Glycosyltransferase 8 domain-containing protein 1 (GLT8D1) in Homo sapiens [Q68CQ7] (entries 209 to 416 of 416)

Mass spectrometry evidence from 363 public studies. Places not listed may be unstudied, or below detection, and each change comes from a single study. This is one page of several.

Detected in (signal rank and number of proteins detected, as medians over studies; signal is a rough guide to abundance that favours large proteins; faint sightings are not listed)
* LS180 cells [#5800 of 11000 (1 study)]
* DAOY cells [#4700 of 7000 (1 study)]
* HEK293 Flp-In cells [#5100 of 8400 (1 study)]
* KYSE-270 cells [#5100 of 8300 (1 study)]
* TT cells [#5100 of 8100 (1 study)]
* U937 cells [#4800 of 7300 (1 study)]
* colorectal tumor [#5700 of 10000 (1 study)]
* Jurkat cells [#5200 of 8300 (2 studies, 4500 to 5800)]
* BE(2)-C cells [#4900 of 7400 (1 study)]
* exocrine pancreas [#4700 of 6700 (1 study)]
* DLD-1 cells [#5500 of 9300 (2 studies, 5200 to 5800)]
* iPSC-derived astrocytes (Homo sapiens with JC polyomavirus) [#5000 of 7600 (1 study)]
* D283 Med cells [#5600 of 9600 (1 study)]
* MCF10A cells [#4900 of 7200 (3 studies, 3300 to 5000)]
* prostate cancer cells [#5300 of 8400 (2 studies, 4800 to 5900)]
* HMy2.C1R cells [#5100 of 7700 (1 study)]
* LM2 cells [#5000 of 7400 (1 study)]
* iPSC-derived neurons [#5300 of 8200 (2 studies, 5000 to 5600)]
* Merkel cell carcinoma xenograft tumor (Homo sapiens with Mus musculus) [#6100 of 11000 (1 study)]
* induced neurons [#5200 of 7600 (3 studies, 3300 to 5400)]
* BLM cells [#5200 of 7700 (1 study)]
* cerebral organoids [#5200 of 7500 (3 studies, 3100 to 5200)]
* trophectoderm-like cells [#5600 of 8600 (1 study)]
* A549 cells (Homo sapiens with Influenza A virus) [#5800 of 8800 (2 studies, 5700 to 5800)]
* SK-MEL-2 cells [#5500 of 8000 (1 study)]
* mobilized peripheral blood CD34+ cells [#5700 of 8300 (1 study)]
* head and neck squamous cell carcinoma tumor [#6000 of 9200 (1 study)]
* iPSC-derived macrophages [#6000 of 9100 (1 study)]
* MM.1S cells [#5700 of 8300 (1 study)]
* Mast97 cells [#5900 of 8700 (1 study)]
* lymphoma cell lines [#6100 of 9100 (1 study)]
* lung [#6100 of 8800 (1 study)]

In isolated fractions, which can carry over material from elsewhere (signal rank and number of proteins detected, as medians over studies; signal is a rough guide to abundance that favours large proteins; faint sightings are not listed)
* pancreatic stellate cells, cell surface [#280 of 1800 (1 study)]
* A549 cells, early endosomes (Homo sapiens with Influenza A virus) [#790 of 7400 (1 study)]
* HEK293T cells, lysosomes [#500 of 2600 (1 study)]
* fibroblasts, organelles [#810 of 6700 (1 study)]
* myeloma plasma cells, cell surface [#450 of 2000 (1 study)]
* metastatic melanoma tissue, extracellular vesicles [#890 of 6000 (1 study)]
* fibroblasts, organelles (Homo sapiens with Murine respirovirus) [#950 of 6700 (1 study)]
* ARPE-19 cells, late endosomes [#640 of 2400 (1 study)]
* rhabdomyosarcoma cells, membranes [#760 of 3300 (1 study)]
* MRC-5 cells, membranes [#700 of 2800 (1 study)]
* myoblasts, membranes [#750 of 3000 (1 study)]
* A549 cells, late endosomes (Homo sapiens with Influenza A virus) [#1300 of 7200 (1 study)]
* HEK293 cells, mitochondria [#1400 of 7000 (2 studies, 1400 to 1500)]
* plasma cells, cell surface [#1000 of 3500 (1 study)]
* neuroblastoma xenograft, plasma membrane [#1200 of 4000 (1 study)]
* iPSC-derived cardiac fibroblast matrix, decellularized extracellular matrix [#1700 of 5700 (1 study)]
* IMR-90 cells, soluble fraction [#2000 of 7100 (1 study)]
* glioblastoma cells, mitochondria-associated membranes [#2100 of 7500 (1 study)]

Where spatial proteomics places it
* Golgi apparatus [U2OS cells, MRC-5 cells, fibroblasts, iNeurons]
* golgi apparatus [Flp-In 293 cells, HEK293 cells]
* Golgi apparatus, including endosome and lysosome [HCC827 cells, MCF7 cells, NCI-H322 cells, U251 cells]

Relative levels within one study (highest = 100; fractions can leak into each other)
* thyroid cancer cells 100, central nervous system cancer cell lines 96, soft tissue cancer cell lines 66, ovary cancer cell lines 60, down to haematopoietic and lymphoid cancer cell lines 29
* BT-549 cells 100, HCC1187 cells 69, MCF7 cells 53, SK-BR-3 cells 50, down to HCC1937 cells 38
* T47D cells 100, HCC1419 cells 82, MCF7 cells 50, MDA-MB-157 cells 49, down to SUM149PT cells 33
* BT-549 cells 100, MDA-MB-231 cells 71, MDA-MB-453 cells 69, SUM185PE cells 67, down to HCC1599 cells 51
* hepatic stellate cells 100, liver sinusoidal endothelial cells 93, hepatocytes 30, Kupffer cells 8
* foreskin fibroblasts 100, embryoid bodies 38, induced pluripotent stem cells 26
* foreskin fibroblasts 100, embryoid bodies 48, embryonic stem cells 44
* foreskin fibroblasts 100, embryoid bodies 50, embryonic stem cells 39
* RPMI-7951 cells 100, G-361 cells 76, A375 cells 25, SK-MEL-3 cells 21, down to SH-4 cells 13
* Kasumi-9 cells 100, Kasumi-10 cells 88, NALM-16 cells 87, COG-LL-332h cells 83, down to REH cells 23
* COR-L24 cells 100, TT cells 55, KYSE-270 cells 48
* iPSC-derived endothelial cells 100, HUVEC 47, induced pluripotent stem cells 22
* RPE1 cells 100, HEK293T cells 37, U2OS cells 26, HCT116 cells 25
* HepG2 cells 100, SNU-387 cells 87, SNU-182 cells 77, PH5CH hepatocytes 72, down to HLF cells 29
* SK-MEL-147 cells 100, NCI-H1975 cells 95, MCF7 cells 76, LPS141 cells 67, down to K562 cells 11
* AsPC-1 cells 100, HPAC cells 11, Panc 10.05 cells 2, SW1990 cells 2, down to PANC-1 cells 1
* HepG2 cells 100, SNU-387 cells 85, SNU-182 cells 77, PH5CM-LTb1 cells 75, down to HLF cells 29
* astrocytes 100, GIN28 cells 80, GIN8 cells 22, GIN31 cells 19
* fractions of MDA-MB-231 cells: motile vesicles 100, blebbisomes 79, small extracellular vesicles 60, large extracellular vesicles 45

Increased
* human A375 melanoma cells | A922500 (DGAT1 inhibitor, 72 h) vs untreated | 1.8x (n=3)
* primary B cells isolated from human peripheral blood and cultured | EBV infection (4 days) vs uninfected | 1.4x (n=3)
* primary B cells isolated from human peripheral blood and cultured | EBV infection (7 days) vs uninfected | 1.7x (n=3)
* primary B cells isolated from human peripheral blood and cultured | EBV infection (14 days) vs uninfected | 2x (n=3)
* primary B cells isolated from human peripheral blood and cultured | EBV infection (28 days) vs uninfected | 2.5x (n=3)
* human neocortex-derived neuroepithelial stem cell cultures | 30 days of differentiation vs undifferentiated stem cells | 2.3x (n=3)
* human neocortex-derived neuroepithelial stem cell cultures | 60 days of differentiation vs undifferentiated stem cells | 2.3x (n=3)
* human neocortex-derived neuroepithelial stem cell cultures | 90 days of differentiation vs undifferentiated stem cells | 1.5x (n=3)
* human neocortex-derived neuroepithelial stem cell cultures | 120 days of differentiation vs undifferentiated stem cells | 1.8x (n=2)
* embryoid bodies differentiated from human hi12 iPSCs vs human hi12 induced pluripotent stem cells | embryoid bodies vs iPSCs | 1.4x (n=3)
* human HCCLM3 hepatocellular carcinoma cells | TGFB1 (10 ng/mL, 48 h) vs untreated | 1.6x (n=3)
* human HEK293T cells | chronic heat stress 39 °C for 1 day vs 37 °C, wild type | 1.7x (n=3)
* human HEK293T cells | chronic heat stress 39 °C for 4 days vs 37 °C, wild type | 1.7x (n=3)
* human HEK293T cells | chronic heat stress 39 °C for 4 days vs 37 °C, Hsp90α knockout | 1.7x (n=3)
* human HEK293T cells | chronic heat stress 39 °C for 1 day vs 37 °C, Hsp90β knockout | 2x (n=3)
* human HEK293T cells | chronic heat stress 39 °C for 4 days vs 37 °C, Hsp90β knockout | 3.7x (n=3)
* human HEK293T cells | DMAC1 knockout vs wild type | 1.9x (n=3)
* human HEK293T cells | NDUFA8 knockout vs wild type | 1.6x (n=3)
* human HEK293T cells | NDUFAF1 knockout vs wild type | 1.6x (n=3)
* human HEK293T cells | NDUFAF4 knockout vs wild type | 1.9x (n=3); this study has 2 more such comparisons
* human HEK293T cells | MG132 vs DMSO in complete medium | 2.3x (n=4)
* human HEK293T cells | MG132 vs DMSO in cysteine-free medium | 3.1x (n=4)
* lysosomes purified from human HEK293T cells | LYSET knockout vs wild type | 4.7x (n=3)
* serum-free conditioned medium of human HTB94 chondrosarcoma cells | ADAM15 siRNA knockdown vs non-targeting control siRNA | 3.4x (n=3)
* human Huh7 hepatoma cells | 10 mM FAC vs untreated | 1.6x (n=4)
* human Huh7 hepatoma cells | 10 mM FAC with copper vs untreated | 1.5x (n=4)
* induced hepatocytes differentiated from human iPSCs in culture vs human induced pluripotent stem cells | induced hepatocytes vs iPSCs, both control | 4x (n=5)
* H9 human embryonic stem cells differentiating into induced neurons by NGN2 induction | day 1 vs day 0 of neuronal differentiation | 1.3x (n=2)
* H9 human embryonic stem cells differentiating into induced neurons by NGN2 induction | day 2 vs day 0 of neuronal differentiation | 2.1x (n=2)
* H9 human embryonic stem cells differentiating into induced neurons by NGN2 induction | day 4 vs day 0 of neuronal differentiation | 1.5x (n=2)
* H9 human embryonic stem cells differentiating into induced neurons by NGN2 induction | day 6 vs day 0 of neuronal differentiation | 1.4x (n=2); this study has 4 more such comparisons
* human H9 embryonic stem cell-derived induced neurons at day 20 of differentiation | ATG12 knockout vs wild type | 1.5x (n=4)
* human iPSC-derived cells carrying doxycycline-inducible NGN2, cultured feeder-free | day 7 of neuronal induction vs undifferentiated iPSCs | 1.5x (n=3)
* human iPSC-derived cells carrying doxycycline-inducible NGN2, cultured feeder-free | day 14 of neuronal induction vs undifferentiated iPSCs | 1.7x (n=3)
* human iPSC-derived endothelial cells vs human induced pluripotent stem cells | iPSC-derived endothelial cells (day 21) vs undifferentiated iPSCs | 4.7x (n=3)
* human induced pluripotent stem cells differentiated into keratinocytes in culture | day 17 of differentiation vs day 0 | 4.3x (n=5)
* human KOLF2.1J iPSCs differentiated into neurons in culture | day 3 of neuronal differentiation vs undifferentiated iPSCs | 2x (n=5)
* human KOLF2.1J iPSCs differentiated into neurons in culture | day 7 of neuronal differentiation vs undifferentiated iPSCs | 2.5x (n=5)
* human KOLF2.1J iPSCs differentiated into neurons in culture | day 10 of neuronal differentiation vs undifferentiated iPSCs | 1.6x (n=5)
* human Ff-I01 iPSCs differentiated into hepatocyte-like cells in 2D culture | day 7 of differentiation vs day 0 iPSCs | 2.3x (n=3)
* human Ff-I01 iPSCs differentiated into hepatocyte-like cells in 2D culture | day 9 of differentiation vs day 0 iPSCs | 1.7x (n=3)
* human Ff-I01 iPSCs differentiated into hepatocyte-like cells in 2D culture | day 11 of differentiation vs day 0 iPSCs | 1.5x (n=3)
* human Ff-I01 iPSCs differentiated into hepatocyte-like cells in 2D culture | day 13 of differentiation vs day 0 iPSCs | 1.8x (n=3)
* human Ff-I01 iPSCs differentiated into hepatocyte-like cells in 2D culture | day 17 of differentiation vs day 0 iPSCs | 3.9x (n=2)
* lysosomes isolated by Lyso-IP from human K562 CRISPRi cells (total lysosomal extract) | ATP6V1E1 knockdown vs non-targeting control | 5.3x (n=3)
* human K562 chronic myeloid leukemia cells and their imatinib-resistant derivative ImR | imatinib-resistant ImR vs parental K562, both drug-free | 2.3x (n=4)
* human KM-12 colorectal cancer cells | 100 nM CG-428 (2 h) vs DMSO | 1.5x (n=3)
* liver tissue from patients with hepatocellular carcinoma | hepatocellular carcinoma tumor vs adjacent non-tumor tissue | 1.7x (n=124)
* human MCF7 breast cancer cells | STARD7 shRNA knockdown vs control shRNA | 1.8x (n=3)
* human MCF7 breast cancer cells | long-term estrogen-deprived (LTED) vs parental, both serum-starved and unstimulated | 1.5x (n=3)
* human MDA-MB-231 breast cancer cells | palbociclib (7 days) vs DMSO, in serum-containing medium | 1.5x (n=2)
* primary human myotubes differentiated in culture from skeletal muscle myoblasts in serum-free medium | IGF1 supplementation vs none, day 9 of differentiation | 3.1x (n=4)
* human OCI-Ly8 diffuse large B cell lymphoma cells | EZH2 inhibitor vs DMSO | 1.8x (n=4)
* human OCI-Ly8 diffuse large B cell lymphoma cells | DOT1L inhibitor plus EZH2 inhibitor vs DMSO | 1.9x (n=4)
* human PANC-1 pancreatic cancer cells | RMC-7977 (168 h) vs DMSO | 1.7x (n=3)
* human pancreatic ductal adenocarcinoma cells | sotorasib plus JWJ-01-306 vs sotorasib alone (5 days) | 1.5x (n=3)
* human PC3 prostate cancer cells vs human RWPE-1 benign prostate epithelial cells | PC3 prostate cancer cells vs benign RWPE-1 cells, both in MEM | 2.2x (n=3)
* human SEM B-cell acute lymphoblastic leukemia cells carrying an auxin-inducible degron on CTCF | CTCF degradation by IAA (24 h) vs untreated | 1.4x (n=3)
* human SEM B-cell acute lymphoblastic leukemia cells carrying an auxin-inducible degron on CTCF | CTCF degradation by IAA (48 h) vs untreated | 1.5x (n=3)
* human SH-SY5Y neuroblastoma cells | differentiated vs undifferentiated, wild type | 3.6x (n=3)
* human SH-SY5Y neuroblastoma cells | retinoic acid in 10% FBS for 6 days vs undifferentiated | 2.6x (n=3)
* human SH-SY5Y neuroblastoma cells | retinoic acid then retinoic acid plus TPA in 10% FBS for 6 days vs undifferentiated | 1.8x (n=3)
* human SW1222 colorectal cancer cells | hypoxia vs normoxia, both at pH 6.4 | 1.6x (n=3)
* human SW1222 colorectal cancer cells | acidic pH 6.4 vs pH 7.4, both in hypoxia | 1.6x (n=3)
* human SW620 colorectal adenocarcinoma cells | Pladienolide B (1.5 nM, 48 h) vs untreated | 1.8x (n=3)
* human naive pluripotent stem cells differentiated in 2D culture toward trophectoderm | 2% DMSO vs N2B27 medium without DMSO | 1.7x

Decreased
* migrasomes purified from human 786-O renal carcinoma cells | ITM2B knockdown vs control | 4.1x (n=3)
* BRAF-inhibitor-resistant human A375R melanoma cells selected with PLX4032 | CR-1-31-B (10 nM, 36 h) vs DMSO | 1.5x (n=4)
* adrenal gland tissue from children | adrenocortical tumour vs normal adrenal tissue | 1.9x (n=32)
* brain organoids derived from human induced pluripotent stem cells | prototypic OROV BeAn infection vs mock | 5.7x (n=3)
* human C3A hepatocellular carcinoma cells | 3D culture vs 2D culture | 1.7x (n=3)
* human Calu-3 lung adenocarcinoma cells | ancestral SARS-CoV-2 (3 days) vs not infected | 1.3x (n=3)
* human Calu-3 lung adenocarcinoma cells | alpha variant SARS-CoV-2 (3 days) vs not infected | 1.3x (n=3)
* human Calu-3 lung adenocarcinoma cells | ancestral SARS-CoV-2 (7 days) vs UV-inactivated ancestral virus | 1.3x (n=3)
* human Calu-3 lung adenocarcinoma cells | ancestral SARS-CoV-2 (7 days) vs not infected | 1.3x (n=3)
* human Calu-3 lung adenocarcinoma cells | alpha variant SARS-CoV-2 (7 days) vs not infected | 1.4x (n=3)
* human CHLA-10 Ewing sarcoma cells with doxycycline-inducible EWSR1-FLI1 shRNA | doxycycline-induced EWSR1-FLI1 knockdown vs untreated | 2x (n=3)
* cultured human cells | covalent PIN1 inhibitor CL41 vs DMSO | 1.7x (n=2)
* cultured human cells | covalent PIN1 inhibitor CL71 vs DMSO | 1.6x (n=2)
* adipocytes differentiated in culture from stromal vascular fraction cells of human subcutaneous adipose tissue | rosiglitazone vs solvent control | 2.4x (n=7)
* laser-microdissected epithelial cells from human fallopian tube lesions and high-grade serous carcinoma | invasive carcinoma vs FOXJ1-negative epithelium | 2x (n=6)
* patient-derived GNS166 glioma stem cells cultured as adherent neural stem cell cultures | 5 µM FRB44 vs untreated | 3.2x (n=4)
* patient-derived GNS166 glioma stem cells cultured as adherent neural stem cell cultures | 5 µM FRB56 vs untreated | 2.7x (n=4)
* human HCT-116 colon cancer cells | CB039 (24 h) vs DMSO | 4.3x (n=4)
* human HCT-116 colon cancer cells | CB093 (24 h) vs DMSO | 2.7x (n=4)
* human HCT116 cells with auxin-inducible degron-tagged UPF1 | auxin-induced UPF1 depletion (24 h) vs DMSO | 1.5x (n=4)
* human HEK293 wild-type cells | hypoxia (1% O2, 1 week) vs normoxia (21% O2) | 2x (n=3)
* human HepG2 cells | PRMT6 knockout vs none, both in JMJD5 knockout cells | 1.8x (n=3)
* human HFF-1 foreskin fibroblasts | HCMV infection (48 h) vs mock, in ZAP knockout cells | 1.8x (n=4)
* human HFFF-TERT telomerase-immortalised foreskin fibroblasts | MVA infection (12 h) vs mock-infected | 1.5x (n=2)
* human Huh7 hepatoma cells | MERS-CoV infection (24 h) vs mock | 1.6x (n=3)
* proliferative early-passage human IMR90 lung fibroblasts | Inflachromene (5 days) vs untreated | 1.7x (n=3)
* human induced pluripotent stem cells 201B7 vs human dermal fibroblasts HDF1388 in culture | iPSC 201B7 vs parental dermal fibroblasts | 3.5x (n=3)
* human induced pluripotent stem cells differentiated into keratinocytes in culture | passage 0 vs day 17 of differentiation | 3x (n=5)
* human iPSC-derived (KOLF2.1J) neurons differentiated for 21 days | H1N1 (MOI 5, 48 h) vs mock infection | 1.6x (n=3)
* human iPSC-derived (KOLF2.1J) neurons differentiated for 21 days | HSV-1 (MOI 0.1, 5 days) vs mock infection | 1.5x (n=3)
* human iPSC-derived (KOLF2.1J) neurons differentiated for 21 days | HSV-1 (MOI 1, 5 days) vs mock infection | 1.7x (n=3)
* human jejunal enteroids derived from adult stem cells | apical-out suspension culture vs Matrigel culture, both in differentiation medium for 6 days | 2.6x (n=4)
* immortalized human KM155C25 skeletal muscle satellite cells | differentiation day 1 (24 h) vs proliferating myoblasts (day -1) | 1.7x (n=3)
* human LM3 hepatocellular carcinoma cells | MALAT1 knockdown vs negative control | 1.6x (n=3)
* human MDA-MB-231 breast cancer cells | CD44 siRNA knockdown vs control | 1.5x (n=3)
* primary human myotubes differentiated in culture from skeletal muscle myoblasts in serum-free medium | day 10 vs day 1 of differentiation, with IGF1 | 1.5x (n=4)
* human PaTu-8902 pancreatic cancer cells | 5 uM brequinar (7 days) vs DMSO | 1.5x (n=3)
* human PC3 cells | compound T (48 h) vs DMSO | 1.9x (n=3)
* primary human hepatocytes in culture | diclofenac (6 h) vs untreated | 2.1x (n=3)
* primary human hepatocytes in culture | interleukin-6 plus diclofenac vs interleukin-6 alone (6 h) | 1.8x (n=3)
* laser-microdissected cells from formalin-fixed prostate tissue of a patient with signet ring cell carcinoma | signet ring carcinoma cells vs non-cancerous epithelial cells | 4.5x (n=3)
* human RD embryonal rhabdomyosarcoma cells | STAU1 knockdown vs control | 3.5x (n=3)
* human induced pluripotent stem cell-derived retinal pigment epithelium monolayers | 12 h after enzymatic dissociation vs undissociated monolayer | 1.3x (n=3)
* human RPE1 cells arrested in G1 with palbociclib | palbociclib alone (enlarged) vs palbociclib plus Torin1 for 6 days | 1.3x (n=3)
* in vitro differentiated human SGBS adipocytes | rosiglitazone vs DMSO (8 days) | 1.7x (n=3)
* in vitro differentiated human SGBS adipocytes | 10 µM TBBPA vs DMSO (8 days) | 3x (n=4)
* in vitro differentiated human SGBS adipocytes | 10 µM TBBPS vs DMSO (8 days) | 1.5x (n=4)
* human SUM159 breast cancer cells | MZ1-resistant vs parental | 2.7x (n=4)
* PMA-differentiated human THP-1 macrophages | MVA infection (12 h) vs mock-infected (12 h) | 1.6x (n=2)
* PMA-differentiated human THP-1 macrophages | MVA infection with cytosine arabinoside (12 h) vs mock-infected (12 h) | 1.6x (n=2)
* PMA-differentiated human THP-1 macrophages | heat-inactivated MVA (12 h) vs mock-infected (12 h) | 1.5x (n=2)
* human U251 glioblastoma cells under continuous temozolomide treatment | temozolomide for 3 days vs untreated | 1.6x (n=5)
* human U251 glioblastoma cells under continuous temozolomide treatment | temozolomide for 6 days vs untreated | 1.7x (n=5)
* human U251 glioblastoma cells under continuous temozolomide treatment | temozolomide for 21 days vs untreated | 1.8x (n=5)
* human umbilical vein endothelial cells (HUVEC) cultured under flow or static conditions | laminar shear stress vs static | 1.8x (n=4)
* tissue-engineered human veins | reconditioning with whole blood vs decellularized | 1.4x (n=15)

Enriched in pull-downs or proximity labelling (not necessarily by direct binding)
* anti-ALFA pull-downs from human HEK293T CNX knockout cells | ALFA-calnexin pull-down vs empty vector pull-down | quantified only in ALFA-CNX (n=3)
* anti-myc pull-downs from human HEK293T cells | EMC1-myc (Bpa variants) pull-down vs empty vector control | quantified only in EMC1-myc Bpa (n=4)
* anti-FLAG pull-downs from human Huh7 cells expressing FLAG-tagged dengue virus envelope protein | wild-type envelope pull-down vs control pull-down | quantified only in Huh7 WT E (n=3)
* anti-FLAG pull-downs from human Huh7 cells expressing FLAG-tagged dengue virus envelope protein | E273T envelope pull-down vs control pull-down | quantified only in Huh7 E273T (n=3)

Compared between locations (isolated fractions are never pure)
* Homo sapiens A549 cells | late vs early endosomes, infected without amphotericin B | 1.7x lower (n=3)
* Homo sapiens | cancer-associated fibroblasts vs cancer cell lines | 3.6x higher (n=3)
* Homo sapiens CD4+ T cells | membrane/organelle fraction vs cytosol, resting cells | 3.8x higher (n=3)
* Homo sapiens | cultured fibroblasts vs cultured keratinocytes | 2.5x higher (n=5)
* Homo sapiens | fibroblasts vs iPSCs | 3.3x higher (n=3)
* Homo sapiens | foreskin fibroblasts vs H9 embryonic stem cells | 2.2x higher (n=3)
* Homo sapiens | foreskin fibroblasts vs HS980 embryonic stem cells | 2.3x higher (n=3)
* Homo sapiens | HUVECs vs iPSCs | 2x higher (n=3)
* extracellular vesicles from human MDA-MB-231 breast cancer cells | MoVes vs small EVs | 1.7x higher (n=3)
* Homo sapiens | islets vs exocrine tissue, non-pregnant | 1.5x higher (n=6)